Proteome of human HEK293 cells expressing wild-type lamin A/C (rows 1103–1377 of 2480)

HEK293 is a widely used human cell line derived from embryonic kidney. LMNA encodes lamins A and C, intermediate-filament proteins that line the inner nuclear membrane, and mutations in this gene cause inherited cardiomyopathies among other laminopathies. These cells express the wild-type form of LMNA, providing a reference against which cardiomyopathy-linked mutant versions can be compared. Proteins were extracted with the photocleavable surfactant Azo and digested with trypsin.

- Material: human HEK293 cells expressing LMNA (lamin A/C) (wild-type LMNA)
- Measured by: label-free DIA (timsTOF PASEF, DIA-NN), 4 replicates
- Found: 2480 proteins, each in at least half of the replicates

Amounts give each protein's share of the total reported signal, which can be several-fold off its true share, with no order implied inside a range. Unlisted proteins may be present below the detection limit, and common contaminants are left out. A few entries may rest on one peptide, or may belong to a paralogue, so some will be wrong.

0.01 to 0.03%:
- AATF
- ACLY
- ACO2
- ADAR
- ADGRG2
- ADGRG6
- AGTRAP
- AK6
- ANXA2
- APOE
- ARGLU1
- ARL6IP4
- ATP1A1
- ATP1B1
- ATP5ME
- ATP5MK
- ATP6V0A1
- B2M
- BAG6
- BASP1
- BCAS2
- BCL7A
- BMS1
- BRK1
- C15orf40
- C1orf174
- CC2D1A
- CD99
- CDC26
- CDC37
- CDC5L
- CENPF
- CETN3
- CHMP6
- CHRAC1
- CKS1B
- COPA
- CSDE1
- CTNNA1
- CUL4B
- CUX1
- DAG1
- DDAH2
- DHX15
- DMD
- EBNA1BP2
- ECI1
- EIF1AD
- EIF3E
- EIF4EBP2
- ELOF1
- EPB41
- ERICH5
- ESYT1
- ETFA
- FAM114A2
- FAM50A
- FEN1
- FSCN1
- GKAP1
- GLOD4
- GLUD1/GLUD2
- GMNN
- GNG5
- GOT1
- GOT2
- GRIPAP1
- HARS1
- HMGCS1
- HOOK3
- HSPA4L
- HSPB1
- IFT27
- IGF2BP2
- IGF2BP3
- ILKAP
- ISYNA1
- IWS1
- JUP
- KIF11
- LIN7C
- LRRC59
- MAPK3
- MAT2B
- MCM7
- ME2
- MECP2
- MRPL46
- MRPL49
- MTHFD1
- MYEF2
- NDUFA7
- NDUFS1
- NEU1
- NEXN
- NPC2
- NPTN
- NUBP2
- OCIAD1
- OGFR
- PACSIN2
- PALS2
- PCDH7
- PGLS
- PHB1
- PLEC
- PLOD3
- POLDIP3
- POLR1D
- PPP1R12A
- PSMA1
- PSMB4
- PSMC2
- PSMD7
- PSMD8
- PTPN11
- PTPRK
- RAB35
- RALY
- RANGAP1
- RBM17
- RBMX
- RDX
- RPL13A
- RPL14
- RPL19
- RPL23
- RPN1
- RPRD1B
- RPS23
- RPS27/RPS27L
- RSL1D1
- SCARB2
- SEPHS1
- SH3BGRL
- SLC1A5
- SLC25A5
- SMC3
- SNRNP27
- SNRPD3
- SPTBN1
- SREK1
- SYNRG
- TIMM13
- TMED10
- TMEM192
- TNRC6B
- TPD52L1
- UBA2
- UBE2L3
- UBXN7
- VAMP7
- VDAC1
- VDAC2
- VDAC3
- VTI1B
- WBP11
- WNK1
- XRCC4
- YTHDC1
- ZNF143
- ZNF318
- ZNF638

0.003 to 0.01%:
- ACAT1
- AFG3L2
- AIP
- APRT
- ARID3B
- ARPIN
- ATP6V1E1
- BRD2
- BZW2
- C17orf78
- CAD
- CASP7
- CCAR1
- CDK5RAP3
- CHMP1A
- CHMP1B
- CHTOP
- CIAO2A
- COA3
- CS
- CSE1L
- CTSZ
- CUSTOS
- CYB5A
- DARS1
- DDI2
- DDOST
- DDX46
- DSC2
- DYNC1LI1
- EAF1
- EFTUD2
- EIF1
- EIF3M
- EIF4G2
- ENDOD1
- EPN1
- ERCC6
- ESD
- ESS2
- FEZ2
- FKBP14
- GCC2
- GCFC2
- GGT1
- GLCCI1
- GNG10
- GRPEL1
- GTSE1
- HGS
- HIBCH
- LEMD2
- LRRFIP2
- LSR
- MCM6
- MESD
- MICU1
- MLEC
- MNAT1
- MPHOSPH8
- MPZL1
- NANS
- NCS1
- NKTR
- NPEPPS
- NTMT1
- NUMA1
- NUP43
- NUP93
- OLA1
- PABPC4
- PELP1
- PFAS
- PHF23
- PKLR
- PMPCB
- POU2F1
- PPP1R14B
- PPP1R7
- PRKDC
- PSAT1
- PSMA7
- PSMC6
- RAB7A
- RAB8B
- RAB9A/RAB9B
- RBM42
- RNF113A
- RPLP0
- RTN4
- RTRAF
- SLC35F6
- SLC4A1AP
- SNRPA1
- SQSTM1
- SREBF2
- SSRP1
- SUMF2
- TACC1
- TCEAL1
- TCEAL4
- THOC1
- TMEM9
- TNKS1BP1
- TRIP11
- TXLNG
- USO1
- WASF1
- ZC3H4
- ZNF593
- ZNF703
- ZWINT